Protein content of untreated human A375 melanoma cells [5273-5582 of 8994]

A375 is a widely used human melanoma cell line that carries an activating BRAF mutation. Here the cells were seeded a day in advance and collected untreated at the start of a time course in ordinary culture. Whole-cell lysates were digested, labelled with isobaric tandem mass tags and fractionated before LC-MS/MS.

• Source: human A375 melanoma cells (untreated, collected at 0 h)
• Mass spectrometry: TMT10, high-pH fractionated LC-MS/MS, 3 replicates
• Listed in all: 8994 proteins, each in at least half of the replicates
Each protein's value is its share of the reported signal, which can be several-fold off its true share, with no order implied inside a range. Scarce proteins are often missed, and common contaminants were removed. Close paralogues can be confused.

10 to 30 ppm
• ABAT – 4-aminobutyrate aminotransferase, mitochondrial [P80404]
• ABCB8 – Mitochondrial potassium channel ATP-binding subunit [Q9NUT2]
• ABCD1 – ATP-binding cassette sub-family D member 1 [P33897]
• ABHD17B – Alpha/beta hydrolase domain-containing protein 17B [Q5VST6]
• ABL2 – Tyrosine-protein kinase ABL2 [P42684]
• ACOT8 – Acyl-coenzyme A thioesterase 8 [O14734]
• ADAM15 – Disintegrin and metalloproteinase domain-containing protein 15 [Q13444]
• ADAT1 – tRNA-specific adenosine deaminase 1 [Q9BUB4]
• ADD2 – Beta-adducin [P35612]
• AGPAT5 – 1-acyl-sn-glycerol-3-phosphate acyltransferase epsilon [Q9NUQ2]
• AGRN – Agrin [O00468]
• AHCYL2 – Adenosylhomocysteinase 3 [Q96HN2]
• ALG6 – Dolichyl pyrophosphate Man9GlcNAc2 alpha-1,3-glucosyltransferase [Q9Y672]
• ALG9 – Alpha-1,2-mannosyltransferase ALG9 [Q9H6U8]
• AMACR – Alpha-methylacyl-CoA racemase [Q9UHK6]
• AMBRA1 – Activating molecule in BECN1-regulated autophagy protein 1 [Q9C0C7]
• AMD1 – S-adenosylmethionine decarboxylase proenzyme [P17707]
• AMFR – E3 ubiquitin-protein ligase AMFR [Q9UKV5]
• ANKIB1 – Ankyrin repeat and IBR domain-containing protein 1 [Q9P2G1]
• AP5Z1 – AP-5 complex subunit zeta-1 [O43299]
• ARHGAP10 – Rho GTPase-activating protein 10 [A1A4S6]
• ARHGEF5 – Rho guanine nucleotide exchange factor 5 [Q12774]
• ASRGL1 – Isoaspartyl peptidase/L-asparaginase [Q7L266]
• ATG13 – Autophagy-related protein 13 [O75143]
• ATG2B – Autophagy-related protein 2 homolog B [Q96BY7]
• ATP13A2 – Polyamine-transporting ATPase 13A2 [Q9NQ11]
• AZI2 – 5-azacytidine-induced protein 2 [Q9H6S1]
• B3GLCT – Beta-1,3-glucosyltransferase [Q6Y288]
• B4GALT1 – Beta-1,4-galactosyltransferase 1 [P15291]
• BAG1 – BAG family molecular chaperone regulator 1 [Q99933]
• BAIAP2L2 – BAR/IMD domain-containing adapter protein 2-like 2 [Q6UXY1]
• BANP – Protein BANP [Q8N9N5]
• BCAS3 – BCAS3 microtubule associated cell migration factor [Q9H6U6]
• BCOR – BCL-6 corepressor [Q6W2J9]
• BCR – Breakpoint cluster region protein [P11274]
• BLTP2 – Bridge-like lipid transfer protein family member 2 [Q14667]
• BRPF1 – Peregrin [P55201]
• C1GALT1 – Glycoprotein-N-acetylgalactosamine 3-beta-galactosyltransferase 1 [Q9NS00]
• C1orf122 – Uncharacterized protein C1orf122 [Q6ZSJ8]
• C1QTNF3 – Complement C1q tumor necrosis factor-related protein 3 [Q9BXJ4]
• CABIN1 – Calcineurin-binding protein cabin-1 [Q9Y6J0]
• CASP6 – Caspase-6 [P55212]
• CBLL1 – E3 ubiquitin-protein ligase Hakai [Q75N03]
• CCNC – Cyclin-C [P24863]
• CD274 – Programmed cell death 1 ligand 1 [Q9NZQ7]
• CD81 – CD81 antigen [P60033]
• CDC42EP3 – Cdc42 effector protein 3 [Q9UKI2]
• CDK14 – Cyclin-dependent kinase 14 [O94921]
• CENPS – Centromere protein S [Q8N2Z9]
• CENPU – Centromere protein U [Q71F23]
• CEP135 – Centrosomal protein of 135 kDa [Q66GS9]
• CHEK2 – Serine/threonine-protein kinase Chk2 [O96017]
• CHLSN – Protein cholesin [Q9BRJ6]
• CIR1 – Corepressor interacting with RBPJ 1 [Q86X95]
• CMC4 – Cx9C motif-containing protein 4 [P56277]
• CNPY4 – Protein canopy homolog 4 [Q8N129]
• COMMD1 – COMM domain-containing protein 1 [Q8N668]
• COQ7 – NADPH-dependent 3-demethoxyubiquinone 3-hydroxylase, mitochondrial [Q99807]
• CPAP – Centrosomal P4.1-associated protein [Q9HC77]
• CPEB4 – Cytoplasmic polyadenylation element-binding protein 4 [Q17RY0]
• CRIM1 – Cysteine-rich motor neuron 1 protein [Q9NZV1]
• CRTC2 – CREB-regulated transcription coactivator 2 [Q53ET0]
• CTU1 – Cytoplasmic tRNA 2-thiolation protein 1 [Q7Z7A3]
• CYB5R4 – Cytochrome b5 reductase 4 [Q7L1T6]
• CYBA – Cytochrome b-245 light chain [P13498]
• DCAF6 – DDB1- and CUL4-associated factor 6 [Q58WW2]
• DCBLD1 – Discoidin, CUB and LCCL domain-containing protein 1 [Q8N8Z6]
• DCP1B – mRNA-decapping enzyme 1B [Q8IZD4]
• DCTPP1 – dCTP pyrophosphatase 1 [Q9H773]
• DDAH2 – Putative hydrolase DDAH2 [O95865]
• DDHD1 – Phospholipase DDHD1 [Q8NEL9]
• DDR1 – Epithelial discoidin domain-containing receptor 1 [Q08345]
• DDR2 – Discoidin domain-containing receptor 2 [Q16832]
• DDX19B – ATP-dependent RNA helicase DDX19B [Q9UMR2]
• DENND4A – C-myc promoter-binding protein [Q7Z401]
• DESI1 – Desumoylating isopeptidase 1 [Q6ICB0]
• DNAJA4 – DnaJ homolog subfamily A member 4 [Q8WW22]
• DPCD – Protein DPCD [Q9BVM2]
• DPH7 – Diphthine methyltransferase [Q9BTV6]
• DPM3 – Dolichol-phosphate mannosyltransferase subunit 3 [Q9P2X0]
• DZIP3 – E3 ubiquitin-protein ligase DZIP3 [Q86Y13]
• EBAG9 – Receptor-binding cancer antigen expressed on SiSo cells [O00559]
• EBF3/EBF1 – Transcription factor COE3 [Q9H4W6]
• ELF2 – ETS-related transcription factor Elf-2 [Q15723]
• EMC3 – ER membrane protein complex subunit 3 [Q9P0I2]
• EVI5 – Ecotropic viral integration site 5 protein homolog [O60447]
• EXTL2 – Exostosin-like 2 [Q9UBQ6]
• FAM76B – Protein FAM76B [Q5HYJ3]
• FAM83G – Protein FAM83G [A6ND36]
• FBXL20 – F-box/LRR-repeat protein 20 [Q96IG2]
• FDFT1 – Squalene synthase [P37268]
• FKBP7 – Peptidyl-prolyl cis-trans isomerase FKBP7 [Q9Y680]
• FLT1 – Vascular endothelial growth factor receptor 1 [P17948]
• FTL – Ferritin light chain [P02792]
• FUNDC2 – FUN14 domain-containing protein 2 [Q9BWH2]
• FZD6 – Frizzled-6 [O60353]
• GABPB2 – GA-binding protein subunit beta-2 [Q8TAK5]
• GEMIN2 – Gem-associated protein 2 [O14893]
• GLRX2 – Glutaredoxin-2, mitochondrial [Q9NS18]
• GMNN – Geminin [O75496]
• GPCPD1 – Glycerophosphocholine phosphodiesterase GPCPD1 [Q9NPB8]
• GPR108 – Protein GPR108 [Q9NPR9]
• GRN – Progranulin [P28799]
• GSTCD – Glutathione S-transferase C-terminal domain-containing protein [Q8NEC7]
• GZF1 – GDNF-inducible zinc finger protein 1 [Q9H116]
• H6PD – GDH/6PGL endoplasmic bifunctional protein [O95479]
• HABP4 – Intracellular hyaluronan-binding protein 4 [Q5JVS0]
• HDAC4 – Histone deacetylase 4 [P56524]
• HDDC2 – 5'-deoxynucleotidase HDDC2 [Q7Z4H3]
• HLA-C – HLA class I histocompatibility antigen, C alpha chain [P10321]
• HLA-DPB1 – HLA class II histocompatibility antigen, DP beta 1 chain [P04440]
• HLA-DQA1 – HLA class II histocompatibility antigen, DQ alpha 1 chain [P01909]
• HOMER1 – Homer protein homolog 1 [Q86YM7]
• HOXB4 – Homeobox protein Hox-B4 [P17483]
• HSD17B7 – 3-keto-steroid reductase/17-beta-hydroxysteroid dehydrogenase 7 [P56937]
• IFT122 – Intraflagellar transport protein 122 homolog [Q9HBG6]
• IFT140 – Intraflagellar transport protein 140 homolog [Q96RY7]
• IFT70A – Intraflagellar transport protein 70A [Q86WT1]
• IGFBP3 – Insulin-like growth factor-binding protein 3 [P17936]
• IL6ST – Interleukin-6 receptor subunit beta [P40189]
• ING3 – Inhibitor of growth protein 3 [Q9NXR8]
• INPP5B – Type II inositol 1,4,5-trisphosphate 5-phosphatase [P32019]
• INSR – Insulin receptor [P06213]
• ITGB8 – Integrin beta-8 [P26012]
• ITPRIP – Inositol 1,4,5-trisphosphate receptor-interacting protein [Q8IWB1]
• JADE3 – Protein Jade-3 [Q92613]
• JTB – Protein JTB [O76095]
• JUND – Transcription factor JunD [P17535]
• KANSL3 – KAT8 regulatory NSL complex subunit 3 [Q9P2N6]
• KAT6A – Histone acetyltransferase KAT6A [Q92794]
• KBTBD2 – Kelch repeat and BTB domain-containing protein 2 [Q8IY47]
• KDM2B – Lysine-specific demethylase 2B [Q8NHM5]
• KIAA0319L – Dyslexia-associated protein KIAA0319-like protein [Q8IZA0]
• KIRREL1 – Kin of IRRE-like protein 1 [Q96J84]
• L3MBTL2 – Lethal(3)malignant brain tumor-like protein 2 [Q969R5]
• L3MBTL3 – Lethal(3)malignant brain tumor-like protein 3 [Q96JM7]
• LDAF1 – Lipid droplet assembly factor 1 [Q96B96]
• LMAN2L – VIP36-like protein [Q9H0V9]
• LOXL2 – Lysyl oxidase homolog 2 [Q9Y4K0]
• LRIF1 – Ligand-dependent nuclear receptor-interacting factor 1 [Q5T3J3]
• LRRC8E – Volume-regulated anion channel subunit LRRC8E [Q6NSJ5]
• LRRK2 – Leucine-rich repeat serine/threonine-protein kinase 2 [Q5S007]
• LTBP3 – Latent-transforming growth factor beta-binding protein 3 [Q9NS15]
• LYRM2 – LYR motif-containing protein 2 [Q9NU23]
• MACROD1 – ADP-ribose glycohydrolase MACROD1 [Q9BQ69]
• MAP3K2 – Mitogen-activated protein kinase kinase kinase 2 [Q9Y2U5]
• MAP4K3 – Mitogen-activated protein kinase kinase kinase kinase 3 [Q8IVH8]
• MAPK8 – Mitogen-activated protein kinase 8 [P45983]
• MCRS1 – Microspherule protein 1 [Q96EZ8]
• MEAF6 – Chromatin modification-related protein MEAF6 [Q9HAF1]
• METTL18 – Histidine protein methyltransferase 1 homolog [O95568]
• METTL5 – rRNA N(6)-adenosine-methyltransferase METTL5 [Q9NRN9]
• MGAT2 – Alpha-1,6-mannosyl-glycoprotein 2-beta-N-acetylglucosaminyltransferase [Q10469]
• MGST3 – Glutathione S-transferase 3, mitochondrial [O14880]
• MIA – Melanoma-derived growth regulatory protein [Q16674]
• MICAL1 – [F-actin]-monooxygenase MICAL1 [Q8TDZ2]
• MIEF1 – Mitochondrial dynamics protein MIEF1 [Q9NQG6]
• MOB4 – MOB-like protein phocein [Q9Y3A3]
• MPP2 – MAGUK p55 subfamily member 2 [Q14168]
• MPZL1 – Myelin protein zero-like protein 1 [O95297]
• MTHFSD – Methenyltetrahydrofolate synthase domain-containing protein [Q2M296]
• MTMR10 – Myotubularin-related protein 10 [Q9NXD2]
• MTMR3 – Phosphatidylinositol-3,5-bisphosphate 3-phosphatase MTMR3 [Q13615]
• MZT2A – Mitotic-spindle organizing protein 2A [Q6P582]
• NAGA – Alpha-N-acetylgalactosaminidase [P17050]
• NBR1 – Next to BRCA1 gene 1 protein [Q14596]
• NCOA6 – Nuclear receptor coactivator 6 [Q14686]
• NCOA7 – Nuclear receptor coactivator 7 [Q8NI08]
• NDRG2 – Protein NDRG2 [Q9UN36]
• NDUFA3 – NADH dehydrogenase [ubiquinone] 1 alpha subcomplex subunit 3 [O95167]
• NDUFB11 – NADH dehydrogenase [ubiquinone] 1 beta subcomplex subunit 11, mitochondrial [Q9NX14]
• NDUFC1 – NADH dehydrogenase [ubiquinone] 1 subunit C1, mitochondrial [O43677]
• NKIRAS2 – NF-kappa-B inhibitor-interacting Ras-like protein 2 [Q9NYR9]
• NPAT – Protein NPAT [Q14207]
• NRAS – GTPase NRas [P01111]
• NRIP1 – Nuclear receptor-interacting protein 1 [P48552]
• NTAN1 – Protein N-terminal asparagine amidohydrolase [Q96AB6]
• NTHL1 – Endonuclease III-like protein 1 [P78549]
• NUDT16 – U8 snoRNA-decapping enzyme [Q96DE0]
• NUDT19 – Acyl-coenzyme A diphosphatase NUDT19 [A8MXV4]
• NUDT3 – Diphosphoinositol polyphosphate phosphohydrolase 1 [O95989]
• NUMBL – Numb-like protein [Q9Y6R0]
• OPTN – Optineurin [Q96CV9]
• OSTM1 – Osteopetrosis-associated transmembrane protein 1 [Q86WC4]
• PARVB – Beta-parvin [Q9HBI1]
• PCCB – Propionyl-CoA carboxylase beta chain, mitochondrial [P05166]
• PCDH1 – Protocadherin-1 [Q08174]
• PCGF6 – Polycomb group RING finger protein 6 [Q9BYE7]
• PCTP – Phosphatidylcholine transfer protein [Q9UKL6]
• PDXP – Chronophin [Q96GD0]
• PDZD11 – PDZ domain-containing protein 11 [Q5EBL8]
• PEAK1 – Inactive tyrosine-protein kinase PEAK1 [Q9H792]
• PGS1 – CDP-diacylglycerol--glycerol-3-phosphate 3-phosphatidyltransferase, mitochondrial [Q32NB8]
• PIAS4 – E3 SUMO-protein ligase PIAS4 [Q8N2W9]
• PIGG – GPI ethanolamine phosphate transferase 2, catalytic subunit [Q5H8A4]
• PIP4K2A – Phosphatidylinositol 5-phosphate 4-kinase type-2 alpha [P48426]
• PJA2 – E3 ubiquitin-protein ligase Praja-2 [O43164]
• PKP2 – Plakophilin-2 [Q99959]
• PLEKHF1 – Pleckstrin homology domain-containing family F member 1 [Q96S99]
• PLEKHF2 – Pleckstrin homology domain-containing family F member 2 [Q9H8W4]
• POLE2 – DNA polymerase epsilon subunit 2 [P56282]
• POMGNT1 – Protein O-linked-mannose beta-1,2-N-acetylglucosaminyltransferase 1 [Q8WZA1]
• POT1 – Protection of telomeres protein 1 [Q9NUX5]
• PPP1R13L – RelA-associated inhibitor [Q8WUF5]
• PPP3CC – Serine/threonine-protein phosphatase 2B catalytic subunit gamma isoform [P48454]
• PRAME – Melanoma antigen preferentially expressed in tumors [P78395]
• PRKAB1 – 5'-AMP-activated protein kinase subunit beta-1 [Q9Y478]
• PRKAR1B – cAMP-dependent protein kinase type I-beta regulatory subunit [P31321]
• PRKCE – Protein kinase C epsilon type [Q02156]
• PRMT9 – Protein arginine N-methyltransferase 9 [Q6P2P2]
• PRR14L – Protein PRR14L [Q5THK1]
• PSMB9 – Proteasome subunit beta type-9 [P28065]
• PTCD2 – Pentatricopeptide repeat-containing protein 2, mitochondrial [Q8WV60]
• PTDSS2 – Phosphatidylserine synthase 2 [Q9BVG9]
• PXK – PX domain-containing protein kinase-like protein [Q7Z7A4]
• R3HDM1 – R3H domain-containing protein 1 [Q15032]
• RAB23 – Ras-related protein Rab-23 [Q9ULC3]
• RABL3 – Rab-like protein 3 [Q5HYI8]
• RAP1B – Ras-related protein Rap-1b [P61224]
• RASSF1 – Ras association domain-containing protein 1 [Q9NS23]
• RNASEH1 – Ribonuclease H1 [O60930]
• RNASET2 – Ribonuclease T2 [O00584]
• RNF5 – E3 ubiquitin-protein ligase RNF5 [Q99942]
• RUFY2 – RUN and FYVE domain-containing protein 2 [Q8WXA3]
• SCYL3 – Protein-associating with the carboxyl-terminal domain of ezrin [Q8IZE3]
• SDC4 – Syndecan-4 [P31431]
• SDCCAG8 – Serologically defined colon cancer antigen 8 [Q86SQ7]
• SDF2 – Stromal cell-derived factor 2 [Q99470]
• SDR39U1 – Epimerase family protein SDR39U1 [Q9NRG7]
• SECISBP2L – Selenocysteine insertion sequence-binding protein 2-like [Q93073]
• SELENOK – Selenoprotein K [Q9Y6D0]
• SELENON – Selenoprotein N [Q9NZV5]
• SELENOS – Selenoprotein S [Q9BQE4]
• SEMA3C – Semaphorin-3C [Q99985]
• SENP6 – Sentrin-specific protease 6 [Q9GZR1]
• SEPHS2 – Selenide, water dikinase 2 [Q99611]
• SETX – Probable helicase senataxin [Q7Z333]
• SGO2 – Shugoshin 2 [Q562F6]
• SIAE – Sialate O-acetylesterase [Q9HAT2]
• SIL1 – Nucleotide exchange factor SIL1 [Q9H173]
• SIPA1L3 – Signal-induced proliferation-associated 1-like protein 3 [O60292]
• SIRT2 – NAD-dependent protein deacetylase sirtuin-2 [Q8IXJ6]
• SLC16A7 – Monocarboxylate transporter 2 [O60669]
• SLC19A1 – Reduced folate transporter [P41440]
• SLC38A7 – Sodium-coupled neutral amino acid transporter 7 [Q9NVC3]
• SLIT3 – Slit homolog 3 protein [O75094]
• SLITRK6 – SLIT and NTRK-like protein 6 [Q9H5Y7]
• SMAD3 – Mothers against decapentaplegic homolog 3 [P84022]
• SMC1B – Structural maintenance of chromosomes protein 1B [Q8NDV3]
• SMYD3 – Histone-lysine N-methyltransferase SMYD3 [Q9H7B4]
• SNAP47 – Synaptosomal-associated protein 47 [Q5SQN1]
• SNAPIN – SNARE-associated protein Snapin [O95295]
• SP3 – Transcription factor Sp3 [Q02447]
• SPRED1 – Sprouty-related, EVH1 domain-containing protein 1 [Q7Z699]
• SRPX – Sushi repeat-containing protein SRPX [P78539]
• SUDS3 – Sin3 histone deacetylase corepressor complex component SDS3 [Q9H7L9]
• SV2A – Synaptic vesicle glycoprotein 2A [Q7L0J3]
• TAF5L – TAF5-like RNA polymerase II p300/CBP-associated factor-associated factor 65 kDa subunit 5L [O75529]
• TBC1D17 – TBC1 domain family member 17 [Q9HA65]
• TCF3 – Transcription factor E2-alpha [P15923]
• TCF4 – Transcription factor 4 [P15884]
• TEP1 – Telomerase protein component 1 [Q99973]
• TEX30 – Testis-expressed protein 30 [Q5JUR7]
• TGFBRAP1 – Transforming growth factor-beta receptor-associated protein 1 [Q8WUH2]
• TIMM10 – Mitochondrial import inner membrane translocase subunit Tim10 [P62072]
• TIPIN – TIMELESS-interacting protein [Q9BVW5]
• TMED8 – Protein TMED8 [Q6PL24]
• TMEM106B – Transmembrane protein 106B [Q9NUM4]
• TMEM141 – Transmembrane protein 141 [Q96I45]
• TMEM97 – Sigma intracellular receptor 2 [Q5BJF2]
• TNS2 – Tensin-2 [Q63HR2]
• TPBG – Trophoblast glycoprotein [Q13641]
• TRAPPC1 – Trafficking protein particle complex subunit 1 [Q9Y5R8]
• TRIM11 – E3 ubiquitin-protein ligase TRIM11 [Q96F44]
• TRIM16 – Tripartite motif-containing protein 16 [O95361]
• TRIM5 – Tripartite motif-containing protein 5 [Q9C035]
• TRIM9 – E3 ubiquitin-protein ligase TRIM9 [Q9C026]
• TRMT10A – tRNA methyltransferase 10 homolog A [Q8TBZ6]
• TRPC4AP – Short transient receptor potential channel 4-associated protein [Q8TEL6]
• TSPAN14 – Tetraspanin-14 [Q8NG11]
• TSTD1 – Thiosulfate:glutathione sulfurtransferase [Q8NFU3]
• TTC13 – Tetratricopeptide repeat protein 13 [Q8NBP0]
• TUBE1 – Tubulin epsilon chain [Q9UJT0]
• TUBGCP5 – Gamma-tubulin complex component 5 [Q96RT8]
• UBAC2 – Ubiquitin-associated domain-containing protein 2 [Q8NBM4]
• UBE2A – Ubiquitin-conjugating enzyme E2 A [P49459]
• UBE2F – NEDD8-conjugating enzyme UBE2F [Q969M7]
• UBE2G2 – Ubiquitin-conjugating enzyme E2 G2 [P60604]
• UBE3B – Ubiquitin-protein ligase E3B [Q7Z3V4]
• UBIAD1 – UbiA prenyltransferase domain-containing protein 1 [Q9Y5Z9]
• UBL7 – Ubiquitin-like protein 7 [Q96S82]
• USF2 – Upstream stimulatory factor 2 [Q15853]
• USP40 – Ubiquitin carboxyl-terminal hydrolase 40 [Q9NVE5]
• USP53 – Ubiquitin carboxyl-terminal hydrolase 53 [Q70EK8]
• VMA21 – Vacuolar ATPase assembly integral membrane protein VMA21 [Q3ZAQ7]
• VPS37A – Vacuolar protein sorting-associated protein 37A [Q8NEZ2]
• VPS37C – Vacuolar protein sorting-associated protein 37C [A5D8V6]
• WDFY3 – WD repeat and FYVE domain-containing protein 3 [Q8IZQ1]
• WDR45 – WD repeat domain phosphoinositide-interacting protein 4 [Q9Y484]
• WDR81 – WD repeat-containing protein 81 [Q562E7]
• XPR1 – Solute carrier family 53 member 1 [Q9UBH6]
• ZBTB21 – Zinc finger and BTB domain-containing protein 21 [Q9ULJ3]
• ZBTB8OS – Protein archease [Q8IWT0]
• ZCCHC9 – Zinc finger CCHC domain-containing protein 9 [Q8N567]
• ZFAND1 – AN1-type zinc finger protein 1 [Q8TCF1]
• ZFYVE19 – Abscission/NoCut checkpoint regulator [Q96K21]
• ZHX3 – Zinc fingers and homeoboxes protein 3 [Q9H4I2]
• ZNF592 – Zinc finger protein 592 [Q92610]
• ZNF668 – Zinc finger protein 668 [Q96K58]
• ZNF787 – Zinc finger protein 787 [Q6DD87]